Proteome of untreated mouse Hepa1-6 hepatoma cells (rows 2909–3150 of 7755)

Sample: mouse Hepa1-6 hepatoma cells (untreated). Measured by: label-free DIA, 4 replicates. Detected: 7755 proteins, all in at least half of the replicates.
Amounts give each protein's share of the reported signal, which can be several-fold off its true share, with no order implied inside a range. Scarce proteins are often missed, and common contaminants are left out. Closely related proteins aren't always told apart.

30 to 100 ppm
gene,protein id,protein name
Abcb7,Q61102,"Iron-sulfur clusters transporter ABCB7, mitochondrial"
Abcc5,Q9R1X5,ATP-binding cassette sub-family C member 5
Abcd3,P55096,ATP-binding cassette sub-family D member 3
Acvr2a,P27038,Activin receptor type-2A
Adissp,Q9D1K7,Adipose-secreted signaling protein
Afg1l,Q3V384,AFG1-like ATPase
Agk,Q9ESW4,"Acylglycerol kinase, mitochondrial"
Aldh5a1,Q8BWF0,"Succinate-semialdehyde dehydrogenase, mitochondrial"
Anapc1,P53995,Anaphase-promoting complex subunit 1
Arhgap18,Q8K0Q5,Rho GTPase-activating protein 18
Arhgap27,A2AB59,Rho GTPase-activating protein 27
Arid4b,A2CG63,AT-rich interactive domain-containing protein 4B
Asap1,Q9QWY8,"Arf-GAP with SH3 domain, ANK repeat and PH domain-containing protein 1"
Asrgl1,Q8C0M9,Isoaspartyl peptidase/L-asparaginase
Atm,Q62388,Serine-protein kinase ATM
Atp6v1d,P57746,V-type proton ATPase subunit D
Atp6v1f,Q9D1K2,V-type proton ATPase subunit F
Blzf1,Q8R2X8,Golgin-45
Bphl,Q8R164,Serine hydrolase BPHL
Bub1b,Q9Z1S0,Mitotic checkpoint serine/threonine-protein kinase BUB1 beta
Caskin2,Q8VHK1,Caskin-2
Cbfb,Q08024,Core-binding factor subunit beta
Cbr3,Q8K354,Carbonyl reductase [NADPH] 3
Ccar2,Q8VDP4,Cell cycle and apoptosis regulator protein 2
Ccnh,Q61458,Cyclin-H
Cd14,P10810,Monocyte differentiation antigen CD14
Cdc23,Q8BGZ4,Cell division cycle protein 23 homolog
Cdk6,Q64261,Cyclin-dependent kinase 6
Cdkn2aipnl,Q9D211,CDKN2AIP N-terminal-like protein
Chmp2a,Q9DB34,Charged multivesicular body protein 2a
Chp1,P61022,Calcineurin B homologous protein 1
Chrac1,Q9JKP8,Chromatin accessibility complex protein 1
Coasy,Q9DBL7,Bifunctional coenzyme A synthase
Cog6,Q8R3I3,Conserved oligomeric Golgi complex subunit 6
Coro2a,Q8C0P5,Coronin-2A
Cox19,Q8K0C8,Cytochrome c oxidase assembly protein COX19
Cpm,Q80V42,Carboxypeptidase M
Creb1,Q01147,Cyclic AMP-responsive element-binding protein 1
Ctdspl2,Q8BG15,CTD small phosphatase-like protein 2
Cwc22,Q8C5N3,Pre-mRNA-splicing factor CWC22 homolog
Cyp20a1,Q8BKE6,Cytochrome P450 20A1
Dcaf11,Q91VU6,DDB1- and CUL4-associated factor 11
Dctn4,Q8CBY8,Dynactin subunit 4
Dcun1d1,Q9QZ73,DCN1-like protein 1
Ddx52,Q8K301,Probable ATP-dependent RNA helicase DDX52
Dhx29,Q6PGC1,ATP-dependent RNA helicase DHX29
Diaph1,O08808,Protein diaphanous homolog 1
Dnaaf5,B9EJR8,Dynein axonemal assembly factor 5
Dnajc2,P54103,DnaJ homolog subfamily C member 2
Dr1,Q91WV0,Protein Dr1
Dusp6,Q9DBB1,Dual specificity protein phosphatase 6
Ecsit,Q9QZH6,"Evolutionarily conserved signaling intermediate in Toll pathway, mitochondrial"
Eefsec,Q9JHW4,Selenocysteine-specific elongation factor
Eif1ax,Q8BMJ3,"Eukaryotic translation initiation factor 1A, X-chromosomal"
Eif2ak3,Q9Z2B5,Eukaryotic translation initiation factor 2-alpha kinase 3
Eif2b2,Q99LD9,Translation initiation factor eIF2B subunit beta
Eif4e2,Q8BMB3,Eukaryotic translation initiation factor 4E type 2
Eif4enif1,Q9EST3,Eukaryotic translation initiation factor 4E transporter
Elp3,Q9CZX0,Elongator complex protein 3
Elp4,Q9ER73,Elongator complex protein 4
Eml4,Q3UMY5,Echinoderm microtubule-associated protein-like 4
Epha7,Q61772,Ephrin type-A receptor 7
Eppk1,Q8R0W0,Epiplakin
Ergic3,Q9CQE7,Endoplasmic reticulum-Golgi intermediate compartment protein 3
Eri1,Q7TMF2,3'-5' exoribonuclease 1
Esam,Q925F2,Endothelial cell-selective adhesion molecule
Esf1,Q3V1V3,ESF1 homolog
Esyt1,Q3U7R1,Extended synaptotagmin-1
Exosc7,Q9D0M0,Exosome complex exonuclease RRP42
Ext2,P70428,Exostosin-2
Fbxl12,Q9EPX5,F-box/LRR-repeat protein 12
Fcho2,Q3UQN2,F-BAR domain only protein 2
Fibp,Q9JI19,Acidic fibroblast growth factor intracellular-binding protein
Fip1l1,Q9D824,Pre-mRNA 3'-end-processing factor FIP1
Fndc3a,Q8BX90,Fibronectin type-III domain-containing protein 3A
Foxred1,Q3TQB2,FAD-dependent oxidoreductase domain-containing protein 1
Galnt2,Q6PB93,Polypeptide N-acetylgalactosaminyltransferase 2
Gen1,Q8BMI4,Flap endonuclease GEN homolog 1
Gfm1,Q8K0D5,"Elongation factor G, mitochondrial"
Gins4,Q99LZ3,DNA replication complex GINS protein SLD5
Gnl2,Q99LH1,Nucleolar GTP-binding protein 2
Grb14,Q9JLM9,Growth factor receptor-bound protein 14
Grpel2,O88396,"GrpE protein homolog 2, mitochondrial"
Gsk3b,Q9WV60,Glycogen synthase kinase-3 beta
Gstm6,O35660,Glutathione S-transferase Mu 6
Gtf3c4,Q8BMQ2,General transcription factor 3C polypeptide 4
H6pd,Q8CFX1,GDH/6PGL endoplasmic bifunctional protein
Haus2,Q9CQS9,HAUS augmin-like complex subunit 2
Hectd1,Q69ZR2,E3 ubiquitin-protein ligase HECTD1
Hgh1,Q8C3I8,Protein HGH1 homolog
Hmgb3,O54879,High mobility group protein B3
Hook3,Q8BUK6,Protein Hook homolog 3
Hsd17b7,O88736,3-keto-steroid reductase/17-beta-hydroxysteroid dehydrogenase 7
Hspa2,P17156,Heat shock-related 70 kDa protein 2
Icam1,P13597,Intercellular adhesion molecule 1
Ift22,Q9DAI2,Intraflagellar transport protein 22 homolog
Ints4,Q8CIM8,Integrator complex subunit 4
Ireb2,Q811J3,Iron-responsive element-binding protein 2
Itpr1,P11881,"Inositol 1,4,5-trisphosphate-gated calcium channel ITPR1"
Itpr2,Q9Z329,"Inositol 1,4,5-trisphosphate-gated calcium channel ITPR2"
Kank2,Q8BX02,KN motif and ankyrin repeat domain-containing protein 2
Khdrbs3,Q9R226,"KH domain-containing, RNA-binding, signal transduction-associated protein 3"
Klc2,O88448,Kinesin light chain 2
Kpna6,O35345,Importin subunit alpha-7
Lamb3,Q61087,Laminin subunit beta-3
Lars2,Q8VDC0,"Probable leucine--tRNA ligase, mitochondrial"
Lifr,P42703,Leukemia inhibitory factor receptor
Llph,Q9D945,Protein LLP homolog
Lmcd1,Q8VEE1,LIM and cysteine-rich domains protein 1
Lrp1,Q91ZX7,Prolow-density lipoprotein receptor-related protein 1
Map2k3,O09110,Dual specificity mitogen-activated protein kinase kinase 3
Mapk9,Q9WTU6,Mitogen-activated protein kinase 9
Mbnl1,Q9JKP5,Muscleblind-like protein 1
Mbnl2,Q8C181,Muscleblind-like protein 2
Mboat1,Q8BH98,Membrane-bound glycerophospholipid O-acyltransferase 1
Mcmbp,Q8R3C0,Mini-chromosome maintenance complex-binding protein
Med24,Q99K74,Mediator of RNA polymerase II transcription subunit 24
Med4,Q9CQA5,Mediator of RNA polymerase II transcription subunit 4
Mid1ip1,Q9CQ20,Mid1-interacting protein 1
Mief1,Q8BGV8,Mitochondrial dynamics protein MID51
Mix23,Q8R3Q6,Protein MIX23
Mrpl10,Q3TBW2,Large ribosomal subunit protein uL10m
Mrpl11,Q9CQF0,Large ribosomal subunit protein uL11m
Mrpl22,Q8BU88,Large ribosomal subunit protein uL22m
Mrpl47,Q8K2Y7,Large ribosomal subunit protein uL29m
Mrps25,Q9D125,Small ribosomal subunit protein mS25
Mrps28,Q9CY16,Small ribosomal subunit protein bS1m
Mtif2,Q91YJ5,"Translation initiation factor IF-2, mitochondrial"
Naa16,Q9DBB4,"N-alpha-acetyltransferase 16, NatA auxiliary subunit"
Nbn,Q9R207,Nibrin
Ncstn,P57716,Nicastrin
Ndc80,Q9D0F1,Kinetochore protein NDC80 homolog
Nfkb1,P25799,Nuclear factor NF-kappa-B p105 subunit
Nhlrc2,Q8BZW8,NHL repeat-containing protein 2
Nmral1,Q8K2T1,NmrA-like family domain-containing protein 1
Nop14,Q8R3N1,Nucleolar protein 14
Npc2,Q9Z0J0,NPC intracellular cholesterol transporter 2
Nsdhl,Q9R1J0,"Sterol-4-alpha-carboxylate 3-dehydrogenase, decarboxylating"
Ntmt1,Q8R2U4,N-terminal Xaa-Pro-Lys N-methyltransferase 1
Nucb2,P81117,Nucleobindin-2
Nudt4,Q8R2U6,Diphosphoinositol polyphosphate phosphohydrolase 2
Nup58,Q8R332,Nucleoporin p58/p45
Nxt1,Q9QZV9,NTF2-related export protein 1
Ogfod3,Q9D136,2-oxoglutarate and iron-dependent oxygenase domain-containing protein 3
Orc3,Q9JK30,Origin recognition complex subunit 3
Ostc,Q78XF5,Oligosaccharyltransferase complex subunit OSTC
P4ha2,Q60716,Prolyl 4-hydroxylase subunit alpha-2
Paip2b,Q91W45,Polyadenylate-binding protein-interacting protein 2B
Palmd,Q9JHU2,Palmdelphin
Parp14,Q2EMV9,Protein mono-ADP-ribosyltransferase PARP14
Pdcd2,P46718,Programmed cell death protein 2
Pgk2,P09041,Phosphoglycerate kinase 2
Phf6,Q9D4J7,PHD finger protein 6
Phlda1,Q62392,Pleckstrin homology-like domain family A member 1
Pik3cb,Q8BTI9,"Phosphatidylinositol 4,5-bisphosphate 3-kinase catalytic subunit beta isoform"
Plk1,Q07832,Serine/threonine-protein kinase PLK1
Plpp3,Q99JY8,Phospholipid phosphatase 3
Pofut1,Q91ZW2,GDP-fucose protein O-fucosyltransferase 1
Polr1a,O35134,DNA-directed RNA polymerase I subunit RPA1
Polr1e,Q8K202,DNA-directed RNA polymerase I subunit RPA49
Ppfia3,P60469,Liprin-alpha-3
Ppp1r8,Q8R3G1,Nuclear inhibitor of protein phosphatase 1
Ppp2r2d,Q925E7,Serine/threonine-protein phosphatase 2A 55 kDa regulatory subunit B delta isoform
Ppp4r3a,Q6P2K6,Serine/threonine-protein phosphatase 4 regulatory subunit 3A
Ppwd1,Q8CEC6,Peptidylprolyl isomerase domain and WD repeat-containing protein 1
Prkar2a,P12367,cAMP-dependent protein kinase type II-alpha regulatory subunit
Prkcd,P28867,Protein kinase C delta type
Prkdc,P97313,DNA-dependent protein kinase catalytic subunit
Prkrip1,Q9CWV6,PRKR-interacting protein 1
Prp4k,Q61136,Serine/threonine-protein kinase PRP4 homolog
Prpf38a,Q4FK66,Pre-mRNA-splicing factor 38A
Psme3ip1,Q91WE2,PSME3-interacting protein
Psmg2,Q9EST4,Proteasome assembly chaperone 2
Ptpn2,Q06180,Tyrosine-protein phosphatase non-receptor type 2
Ptprf,A2A8L5,Receptor-type tyrosine-protein phosphatase F
Pus7,Q91VU7,Pseudouridylate synthase 7 homolog
Qrich1,Q3UA37,Transcriptional regulator QRICH1
Rab11fip1,Q9D620,Rab11 family-interacting protein 1
Rab13,Q9DD03,Ras-related protein Rab-13
Rabac1,Q9Z0S9,Prenylated Rab acceptor protein 1
Rad23a,P54726,UV excision repair protein RAD23 homolog A
Rad54b,Q6PFE3,DNA repair and recombination protein RAD54B
Rai14,Q9EP71,Ankycorbin
Rbm34,Q8C5L7,RNA-binding protein 34
Rdh10,Q8VCH7,Retinol dehydrogenase 10
Rdh11,Q9QYF1,Retinol dehydrogenase 11
Relch,Q148V7,RAB11-binding protein RELCH
Rexo2,Q9D8S4,"Oligoribonuclease, mitochondrial"
Rfk,Q8CFV9,Riboflavin kinase
Rheb,Q921J2,GTP-binding protein Rheb
Ric8a,Q3TIR3,Chaperone Ric-8A
Rida,P52760,2-iminobutanoate/2-iminopropanoate deaminase
Rpp30,O88796,Ribonuclease P protein subunit p30
Rps6ka4,Q9Z2B9,Ribosomal protein S6 kinase alpha-4
Sap30bp,Q02614,SAP30-binding protein
Sbds,P70122,Ribosome maturation protein SBDS
Sccpdh,Q8R127,Saccharopine dehydrogenase-like oxidoreductase
Scnm1,Q8K136,Sodium channel modifier 1
Sdhd,Q9CXV1,"Succinate dehydrogenase [ubiquinone] cytochrome b small subunit, mitochondrial"
Septin10,Q8C650,Septin-10
Sh3bgrl2,Q8BG73,SH3 domain-binding glutamic acid-rich-like protein 2
Slc25a17,O70579,Peroxisomal membrane protein PMP34
Slc30a1,Q60738,Proton-coupled zinc antiporter SLC30A1
Sntb2,Q61235,Beta-2-syntrophin
Spag9,Q58A65,C-Jun-amino-terminal kinase-interacting protein 4
Spats2,Q8K1N4,Spermatogenesis-associated serine-rich protein 2
Spats2l,Q91WJ7,SPATS2-like protein
Spint2,Q9WU03,Kunitz-type protease inhibitor 2
Spryd4,Q91WK1,SPRY domain-containing protein 4
Stat3,P42227,Signal transducer and activator of transcription 3
Stk3,Q9JI10,Serine/threonine-protein kinase 3
Stk38l,Q7TSE6,Serine/threonine-protein kinase 38-like
Stx4,P70452,Syntaxin-4
Taf5,Q8C092,Transcription initiation factor TFIID subunit 5
Tbcd,Q8BYA0,Tubulin-specific chaperone D
Tbcel,Q8C5W3,Tubulin-specific chaperone cofactor E-like protein
Tfam,P40630,"Transcription factor A, mitochondrial"
Tkfc,Q8VC30,Triokinase/FMN cyclase
Tmtc3,Q8BRH0,Protein O-mannosyl-transferase TMTC3
Topors,Q80Z37,E3 ubiquitin-protein ligase Topors
Trappc5,Q9CQA1,Trafficking protein particle complex subunit 5
Trim23,Q8BGX0,E3 ubiquitin-protein ligase TRIM23
Trip13,Q3UA06,Pachytene checkpoint protein 2 homolog
Trmt2a,Q8BNV1,tRNA (uracil-5-)-methyltransferase homolog A
Tsc1,Q9EP53,Hamartin
Tsc22d2,E9Q7M2,TSC22 domain family protein 2
Ube2r2,Q6ZWZ2,Ubiquitin-conjugating enzyme E2 R2
Ubr3,Q5U430,E3 ubiquitin-protein ligase UBR3
Urb1,Q571H0,Nucleolar pre-ribosomal-associated protein 1
Vamp3,P63024,Vesicle-associated membrane protein 3
Vars2,Q3U2A8,"Valine--tRNA ligase, mitochondrial"
Vcpip1,Q8CDG3,Deubiquitinating protein VCPIP1
Washc1,Q8VDD8,WASH complex subunit 1
Wdr11,Q8K1X1,WD repeat-containing protein 11
Wdr4,Q9EP82,tRNA (guanine-N(7)-)-methyltransferase non-catalytic subunit WDR4
Wdr91,Q7TMQ7,WD repeat-containing protein 91
Xpnpep3,B7ZMP1,Xaa-Pro aminopeptidase 3
Yap1,P46938,Transcriptional coactivator YAP1
Zc3h12c,Q5DTV4,Probable ribonuclease ZC3H12C
Znf593,Q9DB42,Zinc finger protein 593
Zranb2,Q9R020,Zinc finger Ran-binding domain-containing protein 2
Zwint,Q9CQU5,Outer kinetochore KNL1 complex subunit ZWINT